**CD248 (CD248 molecule), Equus caballus**

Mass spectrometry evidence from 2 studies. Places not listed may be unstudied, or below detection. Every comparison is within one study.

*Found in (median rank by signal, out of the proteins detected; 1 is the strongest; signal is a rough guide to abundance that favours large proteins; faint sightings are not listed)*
synovial fluid  #130 of 670 (1 study)
common digital extensor tendon  #1100 of 3800 (1 study)
superficial digital flexor tendon  #1500 of 4600 (1 study)
deep digital flexor tendon  #1500 of 3900 (1 study)